## Xylulose 5-phosphate

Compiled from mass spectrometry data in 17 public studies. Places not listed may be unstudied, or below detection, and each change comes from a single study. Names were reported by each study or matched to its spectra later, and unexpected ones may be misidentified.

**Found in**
* liver (Rattus norvegicus); 2 studies
* HepG2 cells (Homo sapiens); 1 study
* U2OS cells (Homo sapiens); 1 study
* monocyte-derived macrophages (Homo sapiens); 1 study
* monocyte-derived macrophages (Homo sapiens with Leishmania donovani); 1 study
* saliva (Homo sapiens); 1 study
* cortical organoids (Homo sapiens); 1 study
* CAL-51 cells (Homo sapiens); 1 study
* liver (Mus musculus); 1 study
* blood plasma (Mus musculus); 1 study
* dorsal root ganglion (Mus musculus); 1 study
* heart (Mus musculus); 1 study
* brown adipose tissue (Mus musculus); 1 study
* colon (Mus musculus); 1 study
* hippocampus (Rattus norvegicus); 1 study
* right ventricle (Rattus norvegicus); 1 study
* cultured cells (microbial community); 1 study

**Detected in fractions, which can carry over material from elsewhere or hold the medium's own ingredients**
* reactor water, culture medium (microbial community); 1 study

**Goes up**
* 37 °C vs 30 °C growth temperature, in co-culture of Lentilactobacillus kefiri and Lactobacillus kefiranofaciens cells grown in MRS medium: 2.2-fold (n=10)